**Gpaa1 (GPI-anchor transamidase component GPAA1), Mus musculus [Q9WTK3]**

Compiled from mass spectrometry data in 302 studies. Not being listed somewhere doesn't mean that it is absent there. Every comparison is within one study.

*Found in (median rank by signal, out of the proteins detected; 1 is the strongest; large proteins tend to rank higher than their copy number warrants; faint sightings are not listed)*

- γδT17 cells	no. 670 of 6100 (1 study)
- bone marrow-derived dendritic cells	no. 600 of 3200 (1 study)
- full-grown oocytes	no. 800 of 4200 (1 study)
- NSC-34 cells	no. 1000 of 6300 (1 study)
- small intestine	no. 1100 of 6000 (2 studies, 460 to 1700)
- mini-oocytes	no. 1200 of 6000 (1 study)
- small intestine epithelium	no. 1200 of 4900 (1 study)
- triceps brachii muscle	no. 790 of 2000 (1 study)
- gastric epithelial cells	no. 1200 of 4400 (1 study)
- forebrain excitatory neurons	no. 1300 of 4700 (1 study)
- spinal cord macrophages	no. 1800 of 8400 (1 study)
- peritoneal macrophages	no. 1700 of 6800 (1 study)
- J774A.1 cells	no. 1600 of 5900 (1 study)
- fibroblasts	no. 1900 of 7900 (1 study)
- primary neurons	no. 2100 of 9200 (1 study)
- late 2-cell embryo	no. 1600 of 5200 (2 studies, 1200 to 1900)
- intestinal crypts	no. 1400 of 3800 (2 studies, 1200 to 1500)
- splenic red pulp macrophages	no. 1800 of 6400 (1 study)
- intestinal epithelial cells	no. 1900 of 7300 (1 study)
- Neuro-2a cells	no. 1900 of 6900 (3 studies, 1300 to 3200)
- N9 microglia	no. 1800 of 6300 (1 study)
- cortical astrocytes	no. 1900 of 6500 (1 study)
- MII oocytes	no. 1700 of 5200 (2 studies, 1400 to 2000)
- late 1-cell embryo	no. 1700 of 5200 (2 studies, 1400 to 2000)
- liver-recruited macrophages	no. 1600 of 4600 (1 study)
- C2C12 cells	no. 2100 of 7200 (1 study)
- dorsal root ganglion	no. 2300 of 8800 (2 studies, 2000 to 2700)
- bone marrow inflammatory monocytes	no. 2000 of 6700 (1 study)
- cardiac outflow tract	no. 2000 of 6200 (1 study)
- cultured microglia	no. 2200 of 7000 (1 study)
- oocytes	no. 1600 of 3700 (3 studies, 670 to 1900)
- colon (Mus musculus with Citrobacter rodentium)	no. 1900 of 4700 (1 study)
- bone marrow-derived macrophages	no. 2200 of 6200 (7 studies, 1800 to 4500)
- proximal colon	no. 2200 of 5900 (1 study)
- ileum	no. 2300 of 6100 (1 study)
- hematopoietic progenitor cells	no. 2400 of 6600 (1 study)
- cancer-associated fibroblasts	no. 2200 of 5500 (1 study)
- Th2 cells	no. 2500 of 7100 (1 study)
- IMG microglial cells	no. 2600 of 7700 (2 studies, 2000 to 3300)
- embryonic fibroblasts	no. 2500 of 6700 (13 studies, middle half 2300 to 3000)
- jejunum	no. 2700 of 7600 (2 studies, 2500 to 2800)
- microglia	no. 2400 of 6300 (7 studies, 1500 to 5100)
- GT1-7 cells	no. 1900 of 3700 (1 study)
- MEF cells	no. 2200 of 5100 (1 study)
- testis	no. 2700 of 7200 (5 studies, 1800 to 3900)
- lymph node fibroblastic reticular cells	no. 1700 of 2800 (1 study)
- CD4+ T cells	no. 2700 of 7200 (4 studies, 2200 to 4500)
- RAW264.7 cells	no. 2300 of 5300 (3 studies, 2200 to 3100)
- subcutaneous adipose tissue	no. 3000 of 8700 (1 study)
- right ventricle	no. 2300 of 4900 (1 study)
- spinal cord stem cell cultures	no. 2300 of 4900 (1 study)
- NIH-3T3 cells	no. 2700 of 6800 (3 studies, 2200 to 3000)
- distal colon	no. 2500 of 6000 (1 study)
- embryo	no. 2400 of 5400 (2 studies, 1200 to 3700)
- colon epithelial cells	no. 2700 of 6800 (3 studies, 2100 to 3400)
- spermatocytes	no. 2800 of 7000 (1 study)
- cardiomyocytes	no. 2100 of 3900 (2 studies, 690 to 3500)
- embryo head	no. 2800 of 7400 (1 study)
- hepatoma cells	no. 3100 of 8600 (1 study)
- sperm	no. 2300 of 4600 (2 studies, 1800 to 2700)
- kidney glomerulus	no. 3200 of 8800 (1 study)
- MIN6 cells	no. 3100 of 8300 (1 study)
- B16 cells	no. 2600 of 5600 (1 study)
- alveolar type 2 cells	no. 2100 of 3700 (1 study)
- pancreas	no. 3000 of 7400 (2 studies, 2800 to 3200)
- quadriceps muscle	no. 2200 of 4200 (2 studies, 1900 to 2500)
- visceral adipose tissue	no. 3300 of 8700 (1 study)
- pancreatic epithelial cells	no. 2600 of 5400 (1 study)
- hepatocytes	no. 3000 of 7100 (2 studies, 2600 to 3400)
- skeletal muscle	no. 2900 of 6600 (2 studies, 2700 to 3000)
- thoracic aorta	no. 3100 of 7900 (1 study)
- BMA3.1A7 cells	no. 2600 of 5500 (1 study)
- T cells	no. 2900 of 6800 (2 studies, 2800 to 3000)
- ovary	no. 3000 of 6900 (2 studies)
- colon epithelium (Mus musculus with Citrobacter rodentium)	no. 2800 of 6300 (1 study)
- Paneth cells	no. 2400 of 4600 (1 study)
- cortex	no. 3000 of 6700 (1 study)
- primary myoblasts	no. 2600 of 5000 (2 studies, 2500 to 2600)
- retina	no. 2800 of 6100 (3 studies, 2600 to 2800)
- Paneth cells (Mus musculus with Salmonella enterica)	no. 2500 of 4600 (1 study)
- naive CD4+ T cells	no. 2500 of 4500 (1 study)
- calvarial osteoblasts	no. 2500 of 4800 (1 study)
- hippocampal neurons	no. 3100 of 7300 (2 studies, 2700 to 3600)
- heart	no. 2700 of 5400 (8 studies, middle half 2200 to 3400)
- immortalized macrophages	no. 2600 of 4900 (1 study)
- round spermatids	no. 2900 of 6100 (2 studies, 2900 to 3000)
- bone marrow neutrophils	no. 2400 of 4100 (2 studies, 2200 to 2700)
- preosteoclasts	no. 2800 of 5600 (1 study)
- CD8+ T cells	no. 3100 of 6700 (7 studies, 2600 to 3800)
- alveolar macrophages	no. 2400 of 4000 (1 study)
- colon	no. 3500 of 8200 (4 studies, 2800 to 4700)
- stomach	no. 3400 of 7700 (3 studies, 2700 to 3800)
- kidney tubules	no. 3100 of 6100 (2 studies, 3000 to 3100)
- lung	no. 3600 of 8200 (6 studies, 2700 to 4300)
- epididymal white adipose tissue	no. 3100 of 6200 (3 studies, 2000 to 4200)
- B16-F10 cells	no. 3400 of 7400 (1 study)
- pancreatic cancer cells	no. 3400 of 7100 (1 study)
- calvaria	no. 2700 of 4600 (1 study)
- pancreatic islets	no. 3700 of 8400 (3 studies, 3300 to 3900)
- BV-2 cells	no. 3400 of 7100 (2 studies, 3300 to 3500)
- embryonic stem cells	no. 3100 of 6000 (6 studies, 1900 to 4400)
- pluripotent stem cells	no. 3400 of 7000 (1 study)
- paw skin	no. 3400 of 6900 (2 studies, 3100 to 3700)
- Hepa 1-6 cells	no. 3200 of 6100 (2 studies, 3100 to 3200)
- cortical neurons	no. 3400 of 6900 (3 studies, 1600 to 3600)
- immortalized bone marrow-derived macrophages	no. 3100 of 5700 (2 studies, 2800 to 3400)
- LLC cells	no. 3000 of 5500 (1 study)
- cortical cultures (Mus musculus with Human alphaherpesvirus 1)	no. 2600 of 4100 (1 study)
- activated CD4+ T cells	no. 2900 of 4800 (1 study)
- gonadal white adipocytes	no. 3600 of 7600 (1 study)
- blastocyst	no. 3000 of 5200 (2 studies, 2500 to 3500)
- intestinal organoids	no. 3000 of 5300 (2 studies, 3000 to 3100)
- lung neutrophils	no. 2700 of 4200 (1 study)
- hypothalamus	no. 3400 of 6600 (2 studies, 3100 to 3700)
- thymus	no. 3700 of 7900 (2 studies, 3100 to 4300)
- adipose tissue	no. 3400 of 6500 (1 study)
- forebrain	no. 3600 of 7600 (1 study)
- intestine	no. 3300 of 6200 (2 studies, 3000 to 3700)
- bone marrow	no. 3700 of 7600 (2 studies, 3500 to 3800)
- anterior presomitic mesoderm	no. 3700 of 7500 (1 study)
- spleen	no. 3800 of 8100 (7 studies, 2900 to 5100)
- kidney	no. 3300 of 6200 (12 studies, middle half 3100 to 3800)
- brainstem	no. 3000 of 5000 (2 studies, 2300 to 3700)
- liver sinusoidal endothelial cells	no. 3400 of 6500 (1 study)
- brown adipose tissue	no. 3500 of 7000 (2 studies, 3300 to 3800)
- somites	no. 3700 of 7500 (1 study)
- lymph node T cells	no. 3600 of 7000 (1 study)
- large intestine	no. 3600 of 7300 (1 study)
- AML cells	no. 3200 of 5600 (1 study)
- cytotoxic T cells	no. 3500 of 6600 (5 studies, 3100 to 4000)
- brain	no. 3500 of 6700 (19 studies, middle half 2900 to 4000)
- left ventricle	no. 3000 of 4800 (3 studies, 2900 to 3600)
- lung adenocarcinoma cells	no. 3200 of 5500 (1 study)
- mast cells	no. 3500 of 6600 (1 study)
- astrocytes	no. 3500 of 6400 (2 studies, 3200 to 3800)
- glomeruli	no. 4300 of 9700 (1 study)
- ML-1 cells	no. 3700 of 7000 (1 study)
- cerebral cortex	no. 3700 of 7100 (4 studies, 3100 to 3900)
- liver	no. 3400 of 5900 (32 studies, middle half 2900 to 3800)
- hippocampus	no. 3600 of 6700 (11 studies, middle half 3200 to 4100)
- subcutaneous white adipose tissue	no. 3700 of 6900 (2 studies, 2200 to 5200)
- posterior presomitic mesoderm	no. 3900 of 7400 (1 study)
- MH22a cells	no. 3600 of 6300 (1 study)
- small cell lung cancer cells	no. 3400 of 5700 (1 study)
- cerebellum	no. 3500 of 6000 (3 studies, 3000 to 4200)
- pelvis	no. 3500 of 6100 (1 study)
- head	no. 3500 of 5800 (1 study)
- tenocytes	no. 3600 of 6200 (1 study)
- B cells	no. 3900 of 7000 (2 studies, 3500 to 4200)
- skin fibroblasts	no. 3400 of 5400 (1 study)
- activated B cells	no. 4100 of 7800 (2 studies, 3900 to 4200)
- forearm bone	no. 3800 of 6400 (1 study)
- pancreatic cancer organoids	no. 3400 of 5100 (1 study)
- thalamus	no. 4500 of 8800 (1 study)
- soleus muscle	no. 3400 of 5100 (2 studies, 3400 to 3500)
- blood myeloid cells	no. 3700 of 6000 (1 study)
- brain endothelial cells	no. 3900 of 6400 (2 studies, 3800 to 3900)
- spermatogonia	no. 4100 of 7300 (1 study)
- Ba/F3 cells	no. 3600 of 5300 (2 studies, 3200 to 4000)
- pericytes	no. 3500 of 5000 (1 study)
- muscle stem cells	no. 4100 of 6900 (1 study)
- gonadal adipose tissue	no. 4000 of 6400 (1 study)
- striatum	no. 4600 of 8300 (2 studies, 3800 to 5300)
- glomerulus	no. 4000 of 6300 (3 studies, 3700 to 4600)
- Th17 cells	no. 3900 of 6000 (1 study)
- podocytes	no. 3800 of 5500 (2 studies, 2400 to 5200)
- sciatic nerve	no. 4400 of 7100 (2 studies, 4300 to 4500)
- CGR8 cells	no. 4100 of 6000 (1 study)
- MutuDC cells	no. 4500 of 6400 (1 study)
- blood progenitor cells	no. 5500 of 8300 (1 study)

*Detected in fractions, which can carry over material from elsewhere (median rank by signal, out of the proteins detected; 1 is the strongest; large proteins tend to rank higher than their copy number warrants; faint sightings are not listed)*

- B16-F10 cells, protein aggregates	no. 280 of 1400 (1 study)
- lung, extracellular vesicles	no. 530 of 2600 (1 study)
- GT1-7 cells, light organelle pellet	no. 850 of 3500 (1 study)
- bone marrow, membranes	no. 1500 of 8500 (1 study)
- C2C12 cells, cytoplasm	no. 1800 of 6900 (1 study)
- cerebral cortex, synaptosomes	no. 2100 of 8100 (1 study)
- hippocampus, synaptosomes	no. 2200 of 8100 (1 study)

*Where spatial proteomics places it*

- endoplasmic reticulum	kidney, liver
- endoplasmic reticulum and golgi apparatus	E14TG2a cells

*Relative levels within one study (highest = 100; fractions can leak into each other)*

- MII oocytes 100, late 2-cell embryo 99, 4-cell embryo 97, late 1-cell embryo 89, down to blastocyst 48
- cultured microglia 100, microglia 57, BV-2 cells 42
- small intestine 100, stomach 35, brain 34, bone marrow 30, down to lung 19
- dorsal root ganglion 100, paw skin 84, dorsal spinal cord 54, sciatic nerve 19
- fractions of 4T1 cells: motile vesicles 100, 2800 g pellet 93, blebbisomes 85, large extracellular vesicles 30, down to small extracellular vesicles 4

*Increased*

- CD3/CD28 activation for 24 h vs non-stimulated, empty vector — primary CD4+ T cells from mice transduced with an empty vector — 1.6-fold (n=4)
- CD3/CD28 activation for 48 h vs non-stimulated, empty vector — primary CD4+ T cells from mice transduced with an empty vector — 1.7-fold (n=4)
- CYLD-deficient vs wild-type, day 3 of reprogramming — mouse embryonic fibroblasts and early iPSC colonies during reprogramming with Yamanaka factors — 1.7-fold (n=3)
- day 4 neutrophils vs day 0 progenitors, control cells — neutrophils differentiated from mouse Hoxb8 cells for 4 days vs mouse Hoxb8 cell-derived progenitors, before differentiation — 2.2-fold (n=3)
- DEN-induced tumor vs nontumor tissue of DEN-treated mice — mitochondria isolated from liver of adult C3H/HeJ mice — 4.4-fold (n=9)
- IgE, IL-4 and IL-33 vs untreated — cultured primary mouse mast cells — 1.8-fold (n=4)
- cycloheximide vs control — mouse NIH/3T3 fibroblasts — 1.6-fold (n=4)
- zygotene vs leptotene spermatocytes — sorted male germ cells from mouse testis — 2.2-fold (n=3)

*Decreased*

- obese vs lean mice, ultracentrifugation-isolated AdEVs — adipocyte-derived extracellular vesicles from epididymal white adipose tissue of male C57BL/6J mice, isolated by ultracentrifugation — 1.7-fold (n=4)
- TLR9 ligand added vs none, in Rock1 knockout B cells stimulated with anti-IgM and anti-CD40 — splenic CD23+ B cells from mice, purified and stimulated in vitro — 1.3-fold (n=4)
- Mtch2 siRNA knockdown vs control siRNA — mitochondria isolated from immortalized mouse brown adipocytes differentiated in culture — 1.5-fold (n=4)
- 48 h of epiblast-like cell induction vs untreated — mouse embryonic stem cells (E14TG2a) differentiated towards epiblast-like cells — 1.7-fold (n=4)
- 72 h of epiblast-like cell induction vs untreated — mouse embryonic stem cells (E14TG2a) differentiated towards epiblast-like cells — 1.7-fold (n=4)
- Rbm20 P635L knock-in vs wild type — NP-40 soluble fraction of left ventricles of 14-17 week old mice — 1.4-fold (n=6)
- LPS (6 h) vs untreated, in MARCKS knockout cells — immortalized mouse macrophages with CRISPR MARCKS knockout — 1.5-fold (n=3)
- 4 weeks vs 1 week of age — kidney of C57BL/6J mice — 1.7-fold (n=10)
- 4F mini-oocytes (day 21) vs in vivo fully grown oocytes — oocyte-like cells (mini-oocytes) induced in culture from mouse embryonic stem cells vs fully grown oocytes collected from ovaries of mice — 1.7-fold (n=3)
- 8F mini-oocytes (day 21) vs in vivo fully grown oocytes — oocyte-like cells (mini-oocytes) induced in culture from mouse embryonic stem cells vs fully grown oocytes collected from ovaries of mice — 1.6-fold (n=3)
- postnatal day 5 vs day 2 — oocytes isolated from mouse ovaries — 1.5-fold (n=6)

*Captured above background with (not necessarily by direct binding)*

- astrocyte TurboID endfoot pull-down vs tdTomato control pull-down, both PBS-injected — streptavidin pull-downs of biotinylated proteins from isolated cortical blood vessels of adult mice with astrocyte-specific AAV expression — quantified only in TurboID PBS (n=3)
- astrocyte TurboID endfoot pull-down vs tdTomato control pull-down, both LPS-injected — streptavidin pull-downs of biotinylated proteins from isolated cortical blood vessels of adult mice with astrocyte-specific AAV expression — quantified only in TurboID LPS (n=3)
- Advillin-Cre TurboID vs Cre-negative control, both given biotin water — streptavidin pull-downs from L3-L5 dorsal root ganglia of adult mice fed biotin water — 7.9-fold (n=8)

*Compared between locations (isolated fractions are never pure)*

- MoVes vs small EVs — extracellular vesicles from mouse 4T1 breast cancer cells — 28-fold higher (n=3)
- MoVes vs large EVs — extracellular vesicles from mouse 4T1 breast cancer cells — 2.8-fold higher (n=3)
- brain capillary fraction vs whole brain lysate — Mus musculus — 1.5-fold higher (n=4)
- dorsal spinal cord vs dorsal root ganglia — Mus musculus — 1.8-fold lower (n=6)
- pDC vs cDC1 — Mus musculus — 3.4-fold higher (n=4)
- podocytes vs endothelial cells — Mus musculus — 1.7-fold higher (n=5)
- exosomes vs parental cell lysate — Mus musculus T-cell blasts — 19-fold higher (n=3)
- TIS vs parental cell lysate — Mus musculus T-cell blasts — 19-fold higher (n=3)